# wdhd1 WD repeat and HMG-box DNA-binding protein 1, Xenopus laevis [Q2TAV8]

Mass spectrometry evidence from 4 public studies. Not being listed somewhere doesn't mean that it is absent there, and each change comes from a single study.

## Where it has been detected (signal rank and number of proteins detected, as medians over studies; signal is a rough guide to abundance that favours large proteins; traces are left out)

• oocytes	no. 1800 of 5100 (1 study)

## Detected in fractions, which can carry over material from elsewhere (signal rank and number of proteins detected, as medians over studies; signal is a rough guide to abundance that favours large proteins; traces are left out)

• egg extract, chromatin	no. 260 of 1200 (1 study)
• egg extract, sucrose gradient fraction	no. 560 of 2000 (1 study)

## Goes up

• UV-C irradiated DNA vs untreated DNA — sperm chromatin re-isolated from Xenopus laevis egg extract — 5.6× (n=4)
• UV-C (2000 J/m2) treated vs untreated sperm chromatin, both in mock-depleted extract — chromatin-bound proteins from sperm chromatin incubated in Xenopus laevis egg extract — 4× (n=4)
• Polk depletion vs mock depletion, on UV-C treated sperm chromatin — chromatin-bound proteins from sperm chromatin incubated in Xenopus laevis egg extract — 2.9× (n=4)
• Rev1 depletion vs mock depletion, on UV-C treated sperm chromatin — chromatin-bound proteins from sperm chromatin incubated in Xenopus laevis egg extract — 2× (n=4)